Protein BIM1 (BIM1) in Saccharomyces cerevisiae

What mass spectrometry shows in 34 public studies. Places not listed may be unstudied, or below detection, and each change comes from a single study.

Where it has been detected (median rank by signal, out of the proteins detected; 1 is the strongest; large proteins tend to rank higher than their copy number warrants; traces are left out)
  cultured cells [no. 2000 of 3800 (27 studies, middle half 1800 to 2200)]

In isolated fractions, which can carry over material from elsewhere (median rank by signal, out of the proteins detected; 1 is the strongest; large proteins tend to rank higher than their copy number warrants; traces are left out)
  cultured cells, chromatin [no. 1300 of 4600 (1 study)]

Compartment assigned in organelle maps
  nucleus (UniProt gives cytoplasm and cytoskeleton) [yeast cells]

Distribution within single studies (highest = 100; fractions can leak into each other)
  fractions of cultured cells: 78,000 g pellet 100, 24,000 g pellet 50, 1,000 g pellet 49, cytosol 45, down to 6,000 g pellet 15

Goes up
  42 °C for 60 min vs 25 °C, wild type [Saccharomyces cerevisiae cells]: 2.5x (n=3)
  42 °C for 30 min vs 25 °C, control strain [Saccharomyces cerevisiae anchor-away strain cells]: 2x (n=3)

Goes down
  42 °C for 60 min vs 25 °C, Hsf1-depleted Msn2/4-deleted cells [Saccharomyces cerevisiae cells]: quantified only in Mutant soluble 25C (n=3)

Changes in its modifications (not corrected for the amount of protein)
  S139 phosphorylation (P40013): rim15 deletion vs wild type, both treated with rapamycin for 1 h [Saccharomyces cerevisiae cells grown in synthetic dextrose complete medium]: 2.8x lower (n=3)
  S139 phosphorylation (P40013): starvation vs exponential growth [Saccharomyces cerevisiae BY4741 cells]: 6.2x lower (n=2)
  S148 phosphorylation (P40013): 8 days of starvation vs exponential growth, both untreated [Saccharomyces cerevisiae cells grown in SD medium]: 8.1x lower (n=3)
  S148 phosphorylation (P40013): heat shock vs exponential growth, both untreated [Saccharomyces cerevisiae cells grown in SD medium]: 6.7x lower (n=3)
  S148 phosphorylation (P40013): starvation vs exponential growth [Saccharomyces cerevisiae BY4741 cells]: 1.7x lower (n=2)
  S165 phosphorylation (P40013): starvation vs exponential growth [Saccharomyces cerevisiae BY4741 cells]: quantified only in Exponential (n=2)
  S172 phosphorylation (P40013): starvation vs exponential growth [Saccharomyces cerevisiae BY4741 cells]: 2.3x higher (n=2)
  T249 phosphorylation (P40013): nitrogen starvation vs exponential growth, wild type [Saccharomyces cerevisiae wild-type cells grown in synthetic dextrose complete medium]: 2.2x lower (n=6)
  T251 phosphorylation (P40013): nitrogen starvation vs exponential growth, wild type [Saccharomyces cerevisiae wild-type cells grown in synthetic dextrose complete medium]: 2.7x lower (n=6)